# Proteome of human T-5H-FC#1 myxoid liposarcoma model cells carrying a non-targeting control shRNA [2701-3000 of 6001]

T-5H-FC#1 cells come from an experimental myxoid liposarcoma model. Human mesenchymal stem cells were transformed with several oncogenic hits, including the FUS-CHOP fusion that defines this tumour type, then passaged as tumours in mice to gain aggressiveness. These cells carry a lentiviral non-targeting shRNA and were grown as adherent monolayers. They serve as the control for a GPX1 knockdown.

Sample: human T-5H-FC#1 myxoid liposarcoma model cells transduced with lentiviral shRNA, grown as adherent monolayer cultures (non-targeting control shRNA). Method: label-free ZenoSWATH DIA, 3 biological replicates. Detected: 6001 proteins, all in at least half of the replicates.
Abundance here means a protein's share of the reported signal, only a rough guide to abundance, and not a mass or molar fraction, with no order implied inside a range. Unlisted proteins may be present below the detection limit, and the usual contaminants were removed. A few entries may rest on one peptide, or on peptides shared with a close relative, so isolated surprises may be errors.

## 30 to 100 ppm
AAMDC; ABCF3; ACSF2; ACYP1; ADAM10; ADPGK; ADPRS; AKT1S1; ALAD; ALDH6A1; APOL2; ARFGAP2; ARIH1.
ARMT1; ASAH1; ASCC3; ASDURF; ASH2L; ATG4B; ATP2C1; ATP6V1D; ATP6V1H; BCAP29; BCKDHB; BPGM; BRD8.
C12orf57; C2orf49; C8orf33; CASK; CASP4; CASP7; CBR3; CCNB1; CDC16; CDC34; CDC42EP2; CEP43; CFAP74.
CHAMP1; CHTOP; CHURC1; CKS2; CLUH; CNOT1; CNTRL; COMMD6; COPS7B; COX7C; CPSF1; CREB1; CRELD2.
CSNK2A2; CSTF2T; CUL5; CUTC; CYRIB; DCAF7; DDX20; DDX50; DHRS3; DHX29; DHX30; DIP2B; DNAJC13.
DNMBP; DOCK7; DOHH; DROSHA; DST; ELP3; ENG; ENOPH1; EPN1; ERF; ERI3; EXOC4; FAF1.
FAM107B; FAM114A2; FAM120B; FAM32A; FAM98A; FCRLA; FDFT1; FIS1; FN3KRP; FNDC3A; FNTA; FOSL2; FRG1.
FXN; GADD45GIP1; GCDH; GEMIN4; GINS1; GLA; GNG2; GPATCH4; GSKIP; GTF2A1; GTF2B; GTF3C4; GUSB.
HABP4; HARS2; HERC4; HOOK3; HUWE1; IAH1; IFI44; IL6ST; IRF9; ISCU; ISOC1; ITGA6; ITPRIP.
IVNS1ABP; JAM3; JUN; KCT2; KIF4A; KYAT3; LACTB2; LAMTOR2; LARS2; LIG3; LSS; LYSMD2; LZTFL1.
MANBAL; MAP2K7; MAPK1IP1L; MBD3; MDC1; METTL9; MICOS13; MLKL; MME; MON1A; MPRIP; MPZL1; MRI1.
MRPL10; MRPL16; MRPL28; MRPL30; MRPS16; MRPS17; MRPS35; MRPS36; MT-ND1; MTHFD1L; NAA25; NCBP3; NCS1.
NDUFA9; NDUFAF3; NDUFAF4; NDUFAF7; NDUFB6; NDUFS7; NEDD4; NEDD4L; NELFB; NELFE; NFS1; NFYC; NKRF.
NLE1; NMI; NOL11; NR3C1; NT5DC1; NUBP2; NUP160; NUP188; OAS3; OSBPL8; OXA1L; PAWR; PCYT2.
PDCL; PDE6D; PES1; POLDIP3; POLE4; POLR2C; PPP1R15A; PPP2CB; PPP2R5D; PPP3CC; PRKAA1; PRKACA; PRKCI.
PRNP; PRPF4B; PTGES2; PTK2; PTPN2; PTPN23; PTRH2; PUS7; PYM1; QRICH1; QSOX1; RAB12; RABGGTA.
RABL3; RAD18; RAD21; RBM7; RBMS2; RBPJ; RFC1; RIOX2; RIPOR1; RNF126; RNPEP; ROCK2; RPE.
RPP25; RPP38; RRP1; RTF2; SARS2; SCAMP3; SCCPDH; SCPEP1; SETD7; SF3B5; SGTB; SH3BP4; SHMT1.
SIPA1; SLAIN2; SLC25A10; SLC25A4; SLC4A1AP; SLX9; SMARCA1; SMARCA4; SMYD5; SNAP29; SOAT1; SPAG7; SPDL1.
SRA1; SS18; SSU72; STAM2; STAT3; STX5; SUGP2; SURF6; SYPL1; TBC1D8B; TBL2; TDRD3; TERF2IP.
TEX264; TFB2M; TGOLN2; THBS1; THUMPD3; TIMM23; TIMM8B; TMEM126A; TMEM97; TMX4; TNFRSF10B; TNPO2; TNPO3.
TOR1B; TPBG; TRA2A; TRIQK; TRMT1; TUBG1; TXLNG; UAP1L1; UBE2O; UNC119B; UPP1; USP19; USP4.
UTP14A; VPS45; WAC; WDR48; WDR70; WIPI2; YARS2; YIF1B; YIPF4; YME1L1; YTHDC1; ZFP91; ZNF512.
ZNF593.